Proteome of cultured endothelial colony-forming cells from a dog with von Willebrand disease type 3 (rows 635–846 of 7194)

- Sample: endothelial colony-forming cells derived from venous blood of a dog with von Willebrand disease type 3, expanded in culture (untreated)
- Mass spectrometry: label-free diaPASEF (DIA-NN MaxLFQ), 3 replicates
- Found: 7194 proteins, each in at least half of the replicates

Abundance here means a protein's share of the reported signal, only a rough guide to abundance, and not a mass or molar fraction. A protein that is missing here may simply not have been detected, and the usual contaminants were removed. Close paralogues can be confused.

635. IBA57 Iron-sulfur cluster assembly factor IBA57, mitochondrial — 0.033%
636. RAB5B small monomeric GTPase — 0.033%
637. HP1BP3 Heterochromatin protein 1-binding protein 3 — 0.033%
638. ATIC Bifunctional purine biosynthesis protein ATIC — 0.033%
639. XPO1 Exportin-1 — 0.033%
640. RBFOX2 RNA binding protein fox-1 homolog 2 — 0.033%
641. EPHA2 Ephrin type-A receptor 2 — 0.032%
642. MAPK7 Mitogen-activated protein kinase — 0.032%
643. G6PD Glucose-6-phosphate 1-dehydrogenase — 0.032%
644. RPN2 Dolichyl-diphosphooligosaccharide--protein glycosyltransferase subunit 2 — 0.032%
645. PSMA5 Proteasome subunit alpha type — 0.032%
646. FBL Fibrillarin — 0.032%
647. BCAT1 Branched-chain-amino-acid aminotransferase — 0.032%
648. GNB2 G protein subunit beta 2 — 0.032%
649. RBM12B RNA-binding protein 12B — 0.032%
650. COTL1 Coactosin-like protein — 0.032%
651. AKR1A1 Aldo-keto reductase family 1 member A1 — 0.032%
652. LOC100686930 CCT-gamma — 0.032%
653. VAMP3 Vesicle associated membrane protein 3 — 0.032%
654. PTGFRN Prostaglandin F2 receptor negative regulator — 0.032%
655. RPS23 Small ribosomal subunit protein uS12 — 0.032%
656. TJP1 Zona occludens protein 1 — 0.031%
657. CCT2 T-complex protein 1 subunit beta — 0.031%
658. LOC610407 Activated RNA polymerase II transcriptional coactivator p15 — 0.031%
659. TMEM43 Transmembrane protein 43 — 0.031%
660. COPB1 Coatomer subunit beta — 0.031%
661. MRPL10 Large ribosomal subunit protein uL10m — 0.031%
662. TRIM28 Transcription intermediary factor 1-beta — 0.031%
663. SSB La ribonucleoprotein — 0.031%
664. PRORP Proteasome subunit alpha type — 0.031%
665. EIF3A Eukaryotic translation initiation factor 3 subunit A — 0.031%
666. API5 Apoptosis inhibitor 5 — 0.031%
667. ITPR3 Inositol 1,4,5-trisphosphate receptor — 0.031%
668. TFG Trafficking from ER to golgi regulator — 0.031%
669. EIF1B Eukaryotic translation initiation factor 1B — 0.031%
670. SNRPE Small nuclear ribonucleoprotein E — 0.031%
671. ALYREF Aly/REF export factor — 0.031%
672. NAP1L4 Nucleosome assembly protein 1 like 4 — 0.031%
673. FKBP2 peptidylprolyl isomerase — 0.031%
674. CAPNS1 Calpain small subunit 1 — 0.031%
675. SHMT2 Serine hydroxymethyltransferase — 0.031%
676. SRI EF-hand domain-containing protein — 0.031%
677. HNRNPH3 Heteroous nuclear ribonucleoprotein H3 — 0.031%
678. A0A8C0Z6J5 ATP synthase peripheral stalk subunit d, mitochondrial — 0.031%
679. CD81 Tetraspanin — 0.031%
680. CNBP CCHC-type zinc finger nucleic acid binding protein — 0.031%
681. METTL16 U6 small nuclear RNA (adenine-(43)-N(6))-methyltransferase — 0.031%
682. LRRC59 Leucine-rich repeat-containing protein 59 — 0.031%
683. NAA15 N-alpha-acetyltransferase 15, NatA auxiliary subunit — 0.031%
684. APEX1 DNA-(apurinic or apyrimidinic site) endonuclease — 0.031%
685. LOC102152620 Polypeptide N-acetylgalactosaminyltransferase — 0.031%
686. ERP44 Endoplasmic reticulum resident protein 44 — 0.031%
687. LOC119877744 Dynein light chain roadblock — 0.031%
688. MARCKS Myristoylated alanine-rich C-kinase substrate — 0.031%
689. LOC100687152 26S proteasome regulatory subunit 6A — 0.031%
690. NES Nestin — 0.031%
691. LRRC8A Volume-regulated anion channel subunit LRRC8A — 0.03%
692. UTRN Utrophin — 0.03%
693. MYOF Myoferlin — 0.03%
694. COPA Coatomer subunit alpha — 0.03%
695. DYNLL1 Dynein light chain — 0.03%
696. VPS35 Vacuolar protein sorting-associated protein 35 — 0.03%
697. DLST Dihydrolipoyllysine-residue succinyltransferase component of 2-oxoglutarate dehydrogenase complex, mitochondrial — 0.03%
698. PEBP1 Phosphatidylethanolamine-binding protein 1 — 0.03%
699. MYH10 Myosin-10 — 0.03%
700. PARK7 Parkinson disease protein 7 homolog — 0.03%
701. NCOA7 Nuclear receptor coactivator 7 — 0.03%
702. PRDX5 Peroxiredoxin-5 — 0.03%
703. MVP Major vault protein — 0.03%
704. MAPK1 Mitogen-activated protein kinase — 0.03%
705. DAD1 Dolichyl-diphosphooligosaccharide--protein glycosyltransferase subunit DAD1 — 0.03%
706. SURF4 Surfeit locus protein 4 — 0.03%
707. NANS N-acetylneuraminate-9-phosphate synthase — 0.03%
708. FAM91A1 Family with sequence similarity 91 member A1 — 0.03%
709. UFD1 Ubiquitin recognition factor in ER-associated degradation protein 1 — 0.03%
710. RSU1 Ras suppressor protein 1 — 0.03%
711. RPS11 Small ribosomal subunit protein uS17 — 0.03%
712. SMPD1 Sphingomyelin phosphodiesterase — 0.03%
713. ELOC Elongin-C — 0.03%
714. BLVRB Flavin reductase (NADPH) — 0.03%
715. BLVRA Biliverdin reductase A — 0.03%
716. STMN1 Stathmin — 0.03%
717. A0A8C0YW71 Septin-7 — 0.03%
718. ARFGEF1 ADP ribosylation factor guanine nucleotide exchange factor 1 — 0.029%
719. HYOU1 Hypoxia up-regulated protein 1 — 0.029%
720. IGF2BP2 Insulin-like growth factor 2 mRNA-binding protein 2 — 0.029%
721. CDC37 Hsp90 co-chaperone Cdc37 — 0.029%
722. CAST Calpastatin — 0.029%
723. SMC3 Structural maintenance of chromosomes protein — 0.029%
724. DDX3X RNA helicase — 0.029%
725. KDM1A Lysine-specific histone demethylase — 0.029%
726. EMD Emerin — 0.029%
727. LOC119877539 Ubiquitin conjugating enzyme E2 N — 0.029%
728. SNX21 Sorting nexin family member 21 — 0.029%
729. ITGA6 Integrin alpha-6 — 0.029%
730. AKAP12 A-kinase anchoring protein 12 — 0.029%
731. RAC2 small monomeric GTPase — 0.029%
732. RPS26 40S ribosomal protein S26 — 0.029%
733. MRPS30 Mitochondrial ribosomal protein S30 — 0.029%
734. USO1 General vesicular transport factor p115 — 0.029%
735. LRRC8C Volume-regulated anion channel subunit LRRC8C — 0.029%
736. TRIM25 RING-type E3 ubiquitin transferase — 0.029%
737. AK1 Adenylate kinase isoenzyme 1 — 0.029%
738. PSMB1 Proteasome subunit beta — 0.029%
739. SKP1 S-phase kinase-associated protein 1 — 0.029%
740. A0A8C0PAM2 U4/U6 small nuclear ribonucleoprotein Prp4 — 0.029%
741. COMT Catechol O-methyltransferase — 0.028%
742. SPTLC2 serine C-palmitoyltransferase — 0.028%
743. AAAS Aladin — 0.028%
744. EIF4H Eukaryotic translation initiation factor 4H — 0.028%
745. STX4 Syntaxin-4 — 0.028%
746. ILK Scaffold protein ILK — 0.028%
747. RALB small monomeric GTPase — 0.028%
748. EIF1 Eukaryotic translation initiation factor 1 — 0.028%
749. EIF3S8 Eukaryotic translation initiation factor 3 subunit C — 0.028%
750. ATP6V1A V-type proton ATPase catalytic subunit A — 0.028%
751. MRPL13 Large ribosomal subunit protein uL13m — 0.028%
752. IPO5 Importin-5 — 0.028%
753. PLEKHA5 Pleckstrin homology domain containing A5 — 0.028%
754. LOC100683242 Oligosaccharyltransferase complex subunit — 0.028%
755. RABEPK Rab9 effector protein with kelch motifs — 0.028%
756. PDCD5 Programmed cell death protein 5 — 0.028%
757. PEA15 Astrocytic phosphoprotein PEA-15 — 0.028%
758. EIF2S2 Eukaryotic translation initiation factor 2 subunit 2 — 0.028%
759. PDLIM5 PDZ and LIM domain 5 — 0.028%
760. MTHFD1 C-1-tetrahydrofolate synthase, cytoplasmic — 0.028%
761. ABCE1 ATP-binding cassette sub-family E member 1 — 0.028%
762. MBNL2 Muscleblind like splicing regulator 2 — 0.028%
763. SUPT16H FACT complex subunit — 0.028%
764. HINT1 Histidine triad nucleotide binding protein 1 — 0.028%
765. LOC119868036 Ubiquitin conjugating enzyme E2 V2 — 0.028%
766. PXN Paxillin — 0.028%
767. CAPRIN1 Cell cycle associated protein 1 — 0.028%
768. TMPO Thymopoietin — 0.027%
769. CCN2 CCN family member 2 — 0.027%
770. G2E3 Sec1 family domain-containing protein 1 — 0.027%
771. PIEZO1 Piezo type mechanosensitive ion channel component 1 — 0.027%
772. FASN Fatty acid synthase — 0.027%
773. QKI KH domain-containing RNA-binding protein QKI — 0.027%
774. MAPK1IP1L MAPK-interacting and spindle-stabilizing protein-like — 0.027%
775. DHX9 ATP-dependent RNA helicase A — 0.027%
776. SUCLG2 Succinate--CoA ligase — 0.027%
777. NNT NAD(P) transhydrogenase, mitochondrial — 0.027%
778. KIF1B plus-end-directed kinesin ATPase — 0.027%
779. ILF2 Interleukin enhancer-binding factor 2 — 0.027%
780. PA2G4 Proliferation-associated protein 2G4 — 0.027%
781. SQOR Sulfide:quinone oxidoreductase, mitochondrial — 0.027%
782. PALM2AKAP2 PALM2 and AKAP2 fusion — 0.027%
783. UGGT1 UDP-glucose glycoprotein glucosyltransferase 1 — 0.027%
784. PSPH Phosphoserine phosphatase — 0.027%
785. EMC4 ER membrane protein complex subunit 4 — 0.027%
786. COPG1 Coatomer subunit gamma — 0.027%
787. SUCLG1 Succinate--CoA ligase — 0.027%
788. TUFM Elongation factor Tu — 0.027%
789. CAND1 Cullin associated and neddylation dissociated 1 — 0.027%
790. NUP88 Nucleoporin 88 — 0.026%
791. ARCN1 Coatomer subunit delta — 0.026%
792. LOC102152884 Small nuclear ribonucleoprotein Sm D3 — 0.026%
793. LOC119877638 NHP2-like protein 1 — 0.026%
794. OSBPL1A Oxysterol-binding protein — 0.026%
795. DOCK11 Dedicator of cytokinesis 11 — 0.026%
796. FUBP3 Far upstream element binding protein 3 — 0.026%
797. GTF2H4 General transcription factor IIH subunit 4 — 0.026%
798. MDN1 Midasin — 0.026%
799. RCN1 Reticulocalbin-1 — 0.026%
800. ECSCR Endothelial cell surface expressed chemotaxis and apoptosis regulator — 0.026%
801. VKORC1 vitamin-K-epoxide reductase (warfarin-sensitive) — 0.026%
802. CLDND2 Electron transfer flavoprotein subunit beta — 0.026%
803. DLD Dihydrolipoyl dehydrogenase — 0.026%
804. GMFG Glia maturation factor — 0.026%
805. SELENOT Selenoprotein T — 0.026%
806. KHDRBS1 KH domain-containing, RNA-binding, signal transduction-associated protein 1 — 0.026%
807. AP2B1 AP complex subunit beta — 0.026%
808. PSMB4 Proteasome subunit beta — 0.026%
809. RHOG Rho-related GTP-binding protein RhoG — 0.026%
810. SULT1A1 Sulfotransferase — 0.026%
811. CD63 Tetraspanin — 0.026%
812. A0A8C0PEX9 Tensin-1 — 0.026%
813. TANC1 Tetratricopeptide repeat, ankyrin repeat and coiled-coil containing 1 — 0.026%
814. NUTF2 Nuclear transport factor 2 — 0.026%
815. PSMC2 26S proteasome regulatory subunit 7 — 0.026%
816. IMMT MICOS complex subunit MIC60 — 0.026%
817. CNDP2 Cytosolic non-specific dipeptidase — 0.025%
818. TXNL1 Thioredoxin-like protein 1 — 0.025%
819. CTTN Src substrate cortactin — 0.025%
820. NOP56 Nucleolar protein 56 — 0.025%
821. THBS1 Thrombospondin-1 — 0.025%
822. SERBP1 SERPINE1 mRNA binding protein 1 — 0.025%
823. LOC119881719 Ubiquitin conjugating enzyme E2 V1 — 0.025%
824. FAHD1 Oxaloacetate tautomerase FAHD1, mitochondrial — 0.025%
825. NCSTN Nicastrin — 0.025%
826. SND1 Staphylococcal nuclease domain-containing protein — 0.025%
827. A0A8C0NZB1 Multiple inositol polyphosphate phosphatase 1 — 0.025%
828. YARS1 Tyrosine--tRNA ligase — 0.025%
829. TMOD2 Tropomodulin 2 — 0.025%
830. COPB2 Coatomer subunit beta' — 0.025%
831. RNF40 E3 ubiquitin protein ligase — 0.025%
832. ERC1 ELKS/RAB6-interacting/CAST family member 1 — 0.025%
833. GBF1 Golgi-specific brefeldin A-resistance guanine nucleotide exchange factor 1 — 0.025%
834. PSMD11 26S proteasome non-ATPase regulatory subunit 11 — 0.025%
835. RANBP1 Ran-specific GTPase-activating protein — 0.025%
836. NHLRC2 NHL repeat-containing protein 2 — 0.025%
837. COPE Coatomer subunit epsilon — 0.025%
838. EIF3F Eukaryotic translation initiation factor 3 subunit F — 0.025%
839. PYGB Alpha-1,4 glucan phosphorylase — 0.025%
840. NCKAP1 Nck-associated protein 1 — 0.025%
841. PRKAR1A cAMP-dependent protein kinase type I-alpha regulatory subunit — 0.025%
842. SEC61A1 SEC61 translocon subunit alpha 1 — 0.025%
843. F11R Junctional adhesion molecule A — 0.025%
844. BAX Apoptosis regulator BAX — 0.025%
845. AP3S1 Adaptor related protein complex 3 subunit sigma 1 — 0.025%
846. MIER1 Mesoderm induction early response protein 1 — 0.025%